# Gprk2, G protein-coupled receptor kinase 2, Drosophila melanogaster

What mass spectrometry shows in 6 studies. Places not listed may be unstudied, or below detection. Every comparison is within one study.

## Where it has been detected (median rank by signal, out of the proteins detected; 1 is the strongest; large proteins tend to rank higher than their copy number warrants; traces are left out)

- head | no. 2200 of 5300 (3 studies, 1700 to 2800)
- larva | no. 2600 of 5100 (2 studies, 1900 to 3300)
- prepupa | no. 3600 of 6900 (1 study)

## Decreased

- POLγ exonuclease-deficient mtDNA mutator vs tamas wild-type control, in fat body of third instar Drosophila melanogaster larvae: 2.6× (n=4)
- P. entomophila infection (16 h) vs uninfected, in dissected guts of adult male Drosophila melanogaster: 2.3× (n=5)
- P. entomophila infection (16 h) vs uninfected, in dissected guts of adult female Drosophila melanogaster: 3.1× (n=5)